Lysosomal proteins in human K562 cells with MYLIP knockdown versus non-targeting control (1 to 280 of 1122)

MYLIP, also called IDOL, is an E3 ubiquitin ligase that targets LDL-family receptors for degradation. Silencing it by CRISPRi increases lipoprotein uptake and loads cells with sterols and sphingolipids. Lysosomes were then captured by Lyso-IP and extracted whole in RIPA buffer.

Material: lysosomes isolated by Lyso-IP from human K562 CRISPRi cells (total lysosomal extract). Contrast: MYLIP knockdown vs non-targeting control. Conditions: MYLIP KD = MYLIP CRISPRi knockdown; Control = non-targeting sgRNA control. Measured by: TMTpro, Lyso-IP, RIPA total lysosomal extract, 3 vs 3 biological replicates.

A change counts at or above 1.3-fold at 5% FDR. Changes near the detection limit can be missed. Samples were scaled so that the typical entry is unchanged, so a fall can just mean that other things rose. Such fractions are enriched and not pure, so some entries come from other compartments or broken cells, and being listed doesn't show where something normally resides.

Of 3733 proteins tested, 569 were higher and 553 lower in “MYLIP KD” than in “Control”.

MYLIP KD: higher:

| gene name | protein | factor | consistent replicates |
| --- | --- | --- | --- |
| CALHM6 | Calcium homeostasis modulator protein 6 | 9.8-fold | 3/3 |
| POLD3 | DNA polymerase delta subunit 3 | 6.1-fold | 3/3 |
| UNC13D | Protein unc-13 homolog D | 4.3-fold | 3/3 |
| PEX1 | Peroxisomal ATPase PEX1 | 4-fold | 3/3 |
| VLDLR | Very low-density lipoprotein receptor | 3.9-fold | 3/3 |
| SYTL1 | Synaptotagmin-like protein 1 | 3.7-fold | 3/3 |
| ACP5 | Tartrate-resistant acid phosphatase type 5 | 3.3-fold | 3/3 |
| APMAP | Adipocyte plasma membrane-associated protein | 3-fold | 3/3 |
| IST1 | IST1 homolog | 3-fold | 3/3 |
| CHMP2B | Charged multivesicular body protein 2b | 2.9-fold | 3/3 |
| RAB27A | Ras-related protein Rab-27A | 2.9-fold | 3/3 |
| NAA10 | N-alpha-acetyltransferase 10 | 2.8-fold | 3/3 |
| CHMP1A | Charged multivesicular body protein 1a | 2.7-fold | 3/3 |
| FNIP1 | Folliculin-interacting protein 1 | 2.7-fold | 3/3 |
| PLEKHB2 | Pleckstrin homology domain-containing family B member 2 | 2.6-fold | 3/3 |
| SQSTM1 | Sequestosome-1 | 2.6-fold | 3/3 |
| MRAP2 | Melanocortin-2 receptor accessory protein 2 | 2.6-fold | 3/3 |
| NCOA4 | Nuclear receptor coactivator 4 | 2.6-fold | 3/3 |
| RNF130 | E3 ubiquitin-protein ligase RNF130 | 2.5-fold | 3/3 |
| RAB32 | Ras-related protein Rab-32 | 2.5-fold | 3/3 |
| SDCBP | Syntenin-1 | 2.5-fold | 3/3 |
| MITD1 | MIT domain-containing protein 1 | 2.5-fold | 3/3 |
| CHMP2A | Charged multivesicular body protein 2a | 2.5-fold | 3/3 |
| CRACR2A | EF-hand calcium-binding domain-containing protein 4B | 2.4-fold | 3/3 |
| APOE | Apolipoprotein E | 2.4-fold | 3/3 |
| LAPTM4B | Lysosomal-associated transmembrane protein 4B | 2.4-fold | 3/3 |
| CHMP5 | Charged multivesicular body protein 5 | 2.4-fold | 3/3 |
| SYTL4 | Synaptotagmin-like protein 4 | 2.4-fold | 3/3 |
| VPS37C | Vacuolar protein sorting-associated protein 37C | 2.4-fold | 3/3 |
| CHMP4B | Charged multivesicular body protein 4b | 2.4-fold | 3/3 |
| PDCD6 | Programmed cell death protein 6 | 2.3-fold | 3/3 |
| LRSAM1 | E3 ubiquitin-protein ligase LRSAM1 | 2.3-fold | 3/3 |
| DSTYK | Dual serine/threonine and tyrosine protein kinase | 2.3-fold | 3/3 |
| CYSTM1 | Cysteine-rich and transmembrane domain-containing protein 1 | 2.2-fold | 3/3 |
| VSIR | V-type immunoglobulin domain-containing suppressor of T-cell activation | 2.2-fold | 3/3 |
| IFNGR1 | Interferon gamma receptor 1 | 2.2-fold | 3/3 |
| SLC20A1 | Sodium-dependent phosphate transporter 1 | 2.2-fold | 3/3 |
| SPART | Spartin | 2.2-fold | 3/3 |
| VPS4A | Vacuolar protein sorting-associated protein 4A | 2.2-fold | 3/3 |
| STXBP1 | Syntaxin-binding protein 1 | 2.2-fold | 3/3 |
| NDFIP2 | NEDD4 family-interacting protein 2 | 2.2-fold | 3/3 |
| SPAST | Spastin | 2.1-fold | 3/3 |
| VPS4B | Vacuolar protein sorting-associated protein 4B | 2.1-fold | 3/3 |
| ATP6V1G1 | V-type proton ATPase subunit G 1 | 2.1-fold | 3/3 |
| NDFIP1 | NEDD4 family-interacting protein 1 | 2.1-fold | 3/3 |
| STX3 | Syntaxin-3 | 2.1-fold | 3/3 |
| TNFRSF12A | Tumor necrosis factor receptor superfamily member 12A | 2.1-fold | 3/3 |
| LAPTM5 | Lysosomal-associated transmembrane protein 5 | 2.1-fold | 3/3 |
| ADIPOR1 | Adiponectin receptor protein 1 | 2-fold | 3/3 |
| HPCAL1 | Hippocalcin-like protein 1 | 2-fold | 3/3 |
| ATP6V1B2 | V-type proton ATPase subunit B, brain isoform | 2-fold | 3/3 |
| TSG101 | Tumor susceptibility gene 101 protein | 2-fold | 3/3 |
| TCIRG1 | V-type proton ATPase 116 kDa subunit a 3 | 2-fold | 3/3 |
| LDLR | Low-density lipoprotein receptor | 2-fold | 3/3 |
| RPS19BP1 | Active regulator of SIRT1 | 2-fold | 3/3 |
| HPCA | Neuron-specific calcium-binding protein hippocalcin | 2-fold | 3/3 |
| SCG3 | Secretogranin-3 | 2-fold | 3/3 |
| VTA1 | Vacuolar protein sorting-associated protein VTA1 homolog | 2-fold | 3/3 |
| TSPAN3 | Tetraspanin-3 | 2-fold | 3/3 |
| ATP6V1B1 | V-type proton ATPase subunit B, kidney isoform | 2-fold | 3/3 |
| CD63 | CD63 antigen | 2-fold | 3/3 |
| CHMP4A | Charged multivesicular body protein 4a | 2-fold | 3/3 |
| ATP6V1C1 | V-type proton ATPase subunit C 1 | 2-fold | 3/3 |
| ATP6V1A | V-type proton ATPase catalytic subunit A | 2-fold | 3/3 |
| LAPTM4A | Lysosomal-associated transmembrane protein 4A | 2-fold | 3/3 |
| IL13RA1 | Interleukin-13 receptor subunit alpha-1 | 2-fold | 3/3 |
| ATP6V1E1 | V-type proton ATPase subunit E 1 | 2-fold | 3/3 |
| LGALS3BP | Galectin-3-binding protein | 2-fold | 3/3 |
| SNX17 | Sorting nexin-17 | 2-fold | 3/3 |
| ATP6V1H | V-type proton ATPase subunit H | 2-fold | 3/3 |
| FTL | Ferritin light chain | 2-fold | 3/3 |
| BMPR1A | Bone morphogenetic protein receptor type-1A | 1.9-fold | 3/3 |
| SERINC1 | Serine incorporator 1 | 1.9-fold | 3/3 |
| IKBIP | Inhibitor of nuclear factor kappa-B kinase-interacting protein | 1.9-fold | 3/3 |
| KCNH2 | Voltage-gated inwardly rectifying potassium channel KCNH2 | 1.9-fold | 3/3 |
| ATP6V1D | V-type proton ATPase subunit D | 1.9-fold | 3/3 |
| FTH1 | Ferritin heavy chain | 1.9-fold | 3/3 |
| TPM2 | Tropomyosin beta chain | 1.9-fold | 3/3 |
| MICALL2 | MICAL-like protein 2 | 1.9-fold | 3/3 |
| STXBP2 | Syntaxin-binding protein 2 | 1.9-fold | 3/3 |
| LDLRAD3 | Low-density lipoprotein receptor class A domain-containing protein 3 | 1.9-fold | 3/3 |
| PRF1 | Perforin-1 | 1.9-fold | 3/3 |
| LYZ | Lysozyme C | 1.9-fold | 3/3 |
| ARRDC3 | Arrestin domain-containing protein 3 | 1.9-fold | 3/3 |
| GABARAP | Gamma-aminobutyric acid receptor-associated protein | 1.9-fold | 3/3 |
| CTSB | Cathepsin B | 1.9-fold | 3/3 |
| TPM4 | Tropomyosin alpha-4 chain | 1.9-fold | 3/3 |
| PLD1 | Phospholipase D1 | 1.9-fold | 3/3 |
| SLC16A9 | Monocarboxylate transporter 9 | 1.9-fold | 3/3 |
| NBR1 | Next to BRCA1 gene 1 protein | 1.9-fold | 3/3 |
| CHMP1B | Charged multivesicular body protein 1b | 1.9-fold | 3/3 |
| WDR91 | WD repeat-containing protein 91 | 1.9-fold | 3/3 |
| ATP6V1F | V-type proton ATPase subunit F | 1.9-fold | 3/3 |
| PDCD6IP | Programmed cell death 6-interacting protein | 1.9-fold | 3/3 |
| RALB | Ras-related protein Ral-B | 1.9-fold | 3/3 |
| SNAP29 | Synaptosomal-associated protein 29 | 1.8-fold | 3/3 |
| CCPG1 | Cell cycle progression protein 1 | 1.8-fold | 3/3 |
| SLC35F6 | Solute carrier family 35 member F6 | 1.8-fold | 3/3 |
| FLCN | Folliculin | 1.8-fold | 3/3 |
| WBP1L | WW domain binding protein 1-like | 1.8-fold | 3/3 |
| PLPP2 | Phospholipid phosphatase 2 | 1.8-fold | 3/3 |
| BROX | BRO1 domain-containing protein BROX | 1.8-fold | 3/3 |
| VPS28 | Vacuolar protein sorting-associated protein 28 homolog | 1.8-fold | 3/3 |
| ABHD17B | Alpha/beta hydrolase domain-containing protein 17B | 1.8-fold | 3/3 |
| AHCYL1 | S-adenosylhomocysteine hydrolase-like protein 1 | 1.8-fold | 3/3 |
| CTDSP1 | Carboxy-terminal domain RNA polymerase II polypeptide A small phosphatase 1 | 1.8-fold | 3/3 |
| VAMP8 | Vesicle-associated membrane protein 8 | 1.8-fold | 3/3 |
| ACVR1B | Activin receptor type-1B | 1.8-fold | 3/3 |
| SLC66A1 | Lysosomal amino acid transporter 1 homolog | 1.8-fold | 3/3 |
| ATP7B | Copper-transporting ATPase 2 | 1.8-fold | 3/3 |
| VPS37B | Vacuolar protein sorting-associated protein 37B | 1.8-fold | 3/3 |
| TGFBR1 | TGF-beta receptor type-1 | 1.8-fold | 3/3 |
| IL10RB | Interleukin-10 receptor subunit beta | 1.8-fold | 3/3 |
| JAK1 | Tyrosine-protein kinase JAK1 | 1.8-fold | 3/3 |
| RAB7A | Ras-related protein Rab-7a | 1.8-fold | 3/3 |
| TTYH3 | Protein tweety homolog 3 | 1.8-fold | 3/3 |
| TNFRSF10A | Tumor necrosis factor receptor superfamily member 10A | 1.8-fold | 3/3 |
| TMEM203 | Transmembrane protein 203 | 1.8-fold | 3/3 |
| PTTG1IP | Pituitary tumor-transforming gene 1 protein-interacting protein | 1.8-fold | 3/3 |
| PRPH | Peripherin | 1.8-fold | 3/3 |
| RELT | Tumor necrosis factor receptor superfamily member 19L | 1.8-fold | 3/3 |
| RRAGC | Ras-related GTP-binding protein C | 1.8-fold | 3/3 |
| TNFRSF8 | Tumor necrosis factor receptor superfamily member 8 | 1.8-fold | 3/3 |
| KCNH7 | Voltage-gated inwardly rectifying potassium channel KCNH7 | 1.8-fold | 3/3 |
| SPC24 | Kinetochore protein Spc24 | 1.7-fold | 3/3 |
| NPC2 | NPC intracellular cholesterol transporter 2 | 1.7-fold | 3/3 |
| GNG12 | Guanine nucleotide-binding protein G(I)/G(S)/G(O) subunit gamma-12 | 1.7-fold | 3/3 |
| CYB561A3 | Lysosomal membrane ascorbate-dependent ferrireductase CYB561A3 | 1.7-fold | 3/3 |
| GNG5B | Guanine nucleotide-binding protein G(I)/G(S)/G(O) subunit gamma-5B | 1.7-fold | 3/3 |
| MFAP3 | Microfibril-associated glycoprotein 3 | 1.7-fold | 3/3 |
| CALCOCO2 | Calcium-binding and coiled-coil domain-containing protein 2 | 1.7-fold | 3/3 |
| CTSS | Cathepsin S | 1.7-fold | 3/3 |
| RAB33B | Ras-related protein Rab-33B | 1.7-fold | 3/3 |
| TMBIM1 | Protein lifeguard 3 | 1.7-fold | 3/3 |
| CIB1 | Calcium and integrin-binding protein 1 | 1.7-fold | 3/3 |
| MFSD1 | Lysosomal dipeptide transporter MFSD1 | 1.7-fold | 3/3 |
| CTSL | Procathepsin L | 1.7-fold | 3/3 |
| WDR81 | WD repeat-containing protein 81 | 1.7-fold | 3/3 |
| TYRO3 | Tyrosine-protein kinase receptor TYRO3 | 1.7-fold | 3/3 |
| MARCHF3 | E3 ubiquitin-protein ligase MARCHF3 | 1.7-fold | 3/3 |

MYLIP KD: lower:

| gene name | description | factor | consistent replicates |
| --- | --- | --- | --- |
| MSMO1 | Methylsterol monooxygenase 1 | 24-fold | 3/3 |
| HMGCS1 | Hydroxymethylglutaryl-CoA synthase, cytoplasmic | 8.7-fold | 3/3 |
| FDFT1 | Squalene synthase | 6.2-fold | 3/3 |
| FUT1 | Galactoside alpha-(1,2)-fucosyltransferase 1 | 5.2-fold | 3/3 |
| ACACB | Acetyl-CoA carboxylase 2 | 4.9-fold | 3/3 |
| ACAT2 | Acetyl-CoA acetyltransferase, cytosolic | 2.6-fold | 3/3 |
| SQLE | Squalene monooxygenase | 2.5-fold | 3/3 |
| ALDOC | Fructose-bisphosphate aldolase C | 2.4-fold | 3/3 |
| DHCR7 | 7-dehydrocholesterol reductase | 2.4-fold | 3/3 |
| MMAB | Corrinoid adenosyltransferase MMAB | 2.3-fold | 3/3 |
| COMTD1 | Catechol O-methyltransferase domain-containing protein 1 | 2.2-fold | 3/3 |
| IDI1 | Isopentenyl-diphosphate Delta-isomerase 1 | 2.2-fold | 3/3 |
| PML | Protein PML | 2.2-fold | 3/3 |
| H2BC20P | Putative histone H2B type 2-C | 2.1-fold | 3/3 |
| H4C1 | Histone H4 | 2.1-fold | 3/3 |
| CBX3 | Chromobox protein homolog 3 | 2.1-fold | 3/3 |
| H3-4 | Histone H3.1t | 2.1-fold | 3/3 |
| PDCD11 | Protein RRP5 homolog | 2-fold | 3/3 |
| DHCR24 | Delta(24)-sterol reductase | 2-fold | 3/3 |
| MYBBP1A | Myb-binding protein 1A | 2-fold | 3/3 |
| RSL1D1 | Ribosomal L1 domain-containing protein 1 | 2-fold | 3/3 |
| CHD1 | Chromodomain-helicase-DNA-binding protein 1 | 1.9-fold | 3/3 |
| H2BC14 | Histone H2B type 1-M | 1.9-fold | 3/3 |
| TOP2A | DNA topoisomerase 2-alpha | 1.9-fold | 3/3 |
| SLC25A1 | Tricarboxylate transport protein, mitochondrial | 1.9-fold | 3/3 |
| H2BC1 | Histone H2B type 1-A | 1.9-fold | 3/3 |
| H2AX | Histone H2AX | 1.9-fold | 3/3 |
| NOL6 | Nucleolar protein 6 | 1.9-fold | 3/3 |
| FBLL1 | RNA 2'-O-methyltransferase FBLL1 | 1.9-fold | 3/3 |
| URB2 | Unhealthy ribosome biogenesis protein 2 homolog | 1.9-fold | 3/3 |
| NOC2L | Nucleolar complex protein 2 homolog | 1.9-fold | 3/3 |
| FADS1 | Acyl-CoA (8-3)-desaturase | 1.9-fold | 3/3 |
| HNRNPH3 | Heterogeneous nuclear ribonucleoprotein H3 | 1.9-fold | 3/3 |
| CYP51A1 | Lanosterol 14-alpha demethylase | 1.9-fold | 3/3 |
| CHERP | Calcium homeostasis endoplasmic reticulum protein | 1.9-fold | 3/3 |
| SUPT16H | FACT complex subunit SPT16 | 1.8-fold | 3/3 |
| PCSK9 | Proprotein convertase subtilisin/kexin type 9 | 1.8-fold | 3/3 |
| TOP2B | DNA topoisomerase 2-beta | 1.8-fold | 3/3 |
| RRP12 | RRP12-like protein | 1.8-fold | 3/3 |
| FBL | rRNA 2'-O-methyltransferase fibrillarin | 1.8-fold | 3/3 |
| RIF1 | Telomere-associated protein RIF1 | 1.8-fold | 3/3 |
| SSRP1 | FACT complex subunit SSRP1 | 1.8-fold | 3/3 |
| HNRNPL | Heterogeneous nuclear ribonucleoprotein L | 1.8-fold | 3/3 |
| EIF4EBP1 | Eukaryotic translation initiation factor 4E-binding protein 1 | 1.8-fold | 3/3 |
| SUN1 | SUN domain-containing protein 1 | 1.8-fold | 3/3 |
| CBX5 | Chromobox protein homolog 5 | 1.8-fold | 3/3 |
| TAF15 | TATA-binding protein-associated factor 2N | 1.8-fold | 3/3 |
| HNRNPA2B1 | Heterogeneous nuclear ribonucleoproteins A2/B1 | 1.8-fold | 3/3 |
| SMCHD1 | Structural maintenance of chromosomes flexible hinge domain-containing protein 1 | 1.8-fold | 3/3 |
| UBTF | Nucleolar transcription factor 1 | 1.8-fold | 3/3 |
| MDC1 | Mediator of DNA damage checkpoint protein 1 | 1.8-fold | 3/3 |
| FTSJ3 | pre-rRNA 2'-O-ribose RNA methyltransferase FTSJ3 | 1.8-fold | 3/3 |
| MKI67 | Proliferation marker protein Ki-67 | 1.8-fold | 3/3 |
| SNRNP70 | U1 small nuclear ribonucleoprotein 70 kDa | 1.8-fold | 3/3 |
| MACROH2A1 | Core histone macro-H2A.1 | 1.7-fold | 3/3 |
| LSS | Lanosterol synthase | 1.7-fold | 3/3 |
| NOP2 | 28S rRNA (cytosine(4447)-C(5))-methyltransferase | 1.7-fold | 3/3 |
| ERH | Enhancer of rudimentary homolog | 1.7-fold | 3/3 |
| MATR3 | Matrin-3 | 1.7-fold | 3/3 |
| HNRNPC | Heterogeneous nuclear ribonucleoproteins C1/C2 | 1.7-fold | 3/3 |
| BAZ1B | Tyrosine-protein kinase BAZ1B | 1.7-fold | 3/3 |
| PDS5B | Sister chromatid cohesion protein PDS5 homolog B | 1.7-fold | 3/3 |
| HNRNPA1 | Heterogeneous nuclear ribonucleoprotein A1 | 1.7-fold | 3/3 |
| HNRNPR | Heterogeneous nuclear ribonucleoprotein R | 1.7-fold | 3/3 |
| RBMXL3 | RNA-binding motif protein, X-linked-like-3 | 1.7-fold | 3/3 |
| SAFB2 | Scaffold attachment factor B2 | 1.7-fold | 3/3 |
| DDX21 | Nucleolar RNA helicase 2 | 1.7-fold | 3/3 |
| BCLAF1 | Bcl-2-associated transcription factor 1 | 1.7-fold | 3/3 |
| HNRNPDL | Heterogeneous nuclear ribonucleoprotein D-like | 1.7-fold | 3/3 |
| DKC1 | H/ACA ribonucleoprotein complex subunit DKC1 | 1.7-fold | 3/3 |
| MRPS25 | Small ribosomal subunit protein mS25 | 1.7-fold | 3/3 |
| KHDRBS1 | KH domain-containing, RNA-binding, signal transduction-associated protein 1 | 1.7-fold | 3/3 |
| SRSF1 | Serine/arginine-rich splicing factor 1 | 1.7-fold | 3/3 |
| MCM6 | DNA replication licensing factor MCM6 | 1.7-fold | 3/3 |
| HNRNPAB | Heterogeneous nuclear ribonucleoprotein A/B | 1.7-fold | 3/3 |
| H2AZ1 | Histone H2A.Z | 1.7-fold | 3/3 |
| NOP56 | Nucleolar protein 56 | 1.7-fold | 3/3 |
| PTPMT1 | Phosphatidylglycerophosphatase and protein-tyrosine phosphatase 1 | 1.7-fold | 3/3 |
| SRSF6 | Serine/arginine-rich splicing factor 6 | 1.7-fold | 3/3 |
| ELAVL1 | ELAV-like protein 1 | 1.7-fold | 3/3 |
| TMT1A | Thiol S-methyltransferase TMT1A | 1.7-fold | 3/3 |
| SHROOM4 | Protein Shroom4 | 1.6-fold | 3/3 |
| H3C15 | Histone H3.2 | 1.6-fold | 3/3 |
| ACIN1 | Apoptotic chromatin condensation inducer in the nucleus | 1.6-fold | 3/3 |
| NSDHL | Sterol-4-alpha-carboxylate 3-dehydrogenase, decarboxylating | 1.6-fold | 3/3 |
| SAFB | Scaffold attachment factor B1 | 1.6-fold | 3/3 |
| SRSF7 | Serine/arginine-rich splicing factor 7 | 1.6-fold | 3/3 |
| DDX24 | ATP-dependent RNA helicase DDX24 | 1.6-fold | 3/3 |
| SLTM | SAFB-like transcription modulator | 1.6-fold | 3/3 |
| NOP58 | Nucleolar protein 58 | 1.6-fold | 3/3 |
| EARS2 | Nondiscriminating glutamyl-tRNA synthetase EARS2, mitochondrial | 1.6-fold | 3/3 |
| SNRPA | U1 small nuclear ribonucleoprotein A | 1.6-fold | 3/3 |
| TIMM13 | Mitochondrial import inner membrane translocase subunit Tim13 | 1.6-fold | 3/3 |
| HNRNPA3 | Heterogeneous nuclear ribonucleoprotein A3 | 1.6-fold | 3/3 |
| U2AF2 | Splicing factor U2AF 65 kDa subunit | 1.6-fold | 3/3 |
| MCM2 | DNA replication licensing factor MCM2 | 1.6-fold | 3/3 |
| HNRNPA0 | Heterogeneous nuclear ribonucleoprotein A0 | 1.6-fold | 3/3 |
| MCM4 | DNA replication licensing factor MCM4 | 1.6-fold | 3/3 |
| CREB1 | Cyclic AMP-responsive element-binding protein 1 | 1.6-fold | 3/3 |
| CD36 | Platelet glycoprotein 4 | 1.6-fold | 3/3 |
| THRAP3 | Thyroid hormone receptor-associated protein 3 | 1.6-fold | 3/3 |
| RALY | RNA-binding protein Raly | 1.6-fold | 3/3 |
| HMGN3 | High mobility group nucleosome-binding domain-containing protein 3 | 1.6-fold | 3/3 |
| TPR | Nucleoprotein TPR | 1.6-fold | 3/3 |
| MACROD1 | ADP-ribose glycohydrolase MACROD1 | 1.6-fold | 3/3 |
| PDPR | Pyruvate dehydrogenase phosphatase regulatory subunit, mitochondrial | 1.6-fold | 3/3 |
| THOC5 | THO complex subunit 5 | 1.6-fold | 3/3 |
| SRSF4 | Serine/arginine-rich splicing factor 4 | 1.6-fold | 3/3 |
| PAM16 | Mitochondrial import inner membrane translocase subunit TIM16 | 1.6-fold | 3/3 |
| LMNA | Prelamin-A/C | 1.6-fold | 3/3 |
| RBMX | RNA-binding motif protein, X chromosome | 1.6-fold | 3/3 |
| PDHB | Pyruvate dehydrogenase E1 component subunit beta, mitochondrial | 1.6-fold | 3/3 |
| HNRNPU | Heterogeneous nuclear ribonucleoprotein U | 1.6-fold | 3/3 |
| TMX2 | Thioredoxin-related transmembrane protein 2 | 1.6-fold | 3/3 |
| NUP205 | Nuclear pore complex protein Nup205 | 1.6-fold | 3/3 |
| TMPO | Lamina-associated polypeptide 2, isoform alpha | 1.6-fold | 3/3 |
| MRPL42 | Large ribosomal subunit protein mL42 | 1.6-fold | 3/3 |
| NOLC1 | Nucleolar and coiled-body phosphoprotein 1 | 1.6-fold | 3/3 |
| MT-ND4 | NADH-ubiquinone oxidoreductase chain 4 | 1.6-fold | 3/3 |
| FDPS | Farnesyl pyrophosphate synthase | 1.6-fold | 3/3 |
| LAS1L | Ribosomal biogenesis protein LAS1L | 1.6-fold | 3/3 |
| HNRNPK | Heterogeneous nuclear ribonucleoprotein K | 1.6-fold | 3/3 |
| OXCT1 | Succinyl-CoA:3-ketoacid coenzyme A transferase 1, mitochondrial | 1.6-fold | 3/3 |
| SRSF9 | Serine/arginine-rich splicing factor 9 | 1.6-fold | 3/3 |
| SMC3 | Structural maintenance of chromosomes protein 3 | 1.6-fold | 3/3 |
| PDHA1 | Pyruvate dehydrogenase E1 component subunit alpha, somatic form, mitochondrial | 1.6-fold | 3/3 |
| SRSF10 | Serine/arginine-rich splicing factor 10 | 1.6-fold | 3/3 |
| PWP2 | Periodic tryptophan protein 2 homolog | 1.6-fold | 3/3 |
| THOC2 | THO complex subunit 2 | 1.6-fold | 3/3 |
| PNN | Pinin | 1.6-fold | 3/3 |
| CPOX | Oxygen-dependent coproporphyrinogen-III oxidase, mitochondrial | 1.6-fold | 3/3 |
| ATP5F1D | ATP synthase F(1) complex subunit delta, mitochondrial | 1.6-fold | 3/3 |
| ZC3H11A | Zinc finger CCCH domain-containing protein 11A | 1.6-fold | 3/3 |
| SCAF11 | Protein SCAF11 | 1.6-fold | 3/3 |
| SNRPD3 | Small nuclear ribonucleoprotein Sm D3 | 1.6-fold | 3/3 |
| RBM15 | RNA-binding protein 15 | 1.6-fold | 3/3 |
| SARNP | SAP domain-containing ribonucleoprotein | 1.6-fold | 3/3 |
| SLC4A1 | Band 3 anion transport protein | 1.6-fold | 3/3 |
| CHAF1A | Chromatin assembly factor 1 subunit A | 1.5-fold | 3/3 |
| SMC1A | Structural maintenance of chromosomes protein 1A | 1.5-fold | 3/3 |

Several sterol-synthesis enzymes are lower with MYLIP knockdown, including MSMO1, HMGCS1, FDFT1, SQLE, DHCR7, IDI1 and DHCR24, as expected when sterol overload suppresses SREBP2. These are cytosolic and ER enzymes, so they reflect material carried over with the lysosomes. VLDLR and ESCRT-III components (CHMP2A, CHMP2B, CHMP1A, CHMP5, IST1) are higher, while histones and other nuclear proteins are somewhat lower, which may partly reflect differences in non-lysosomal carryover.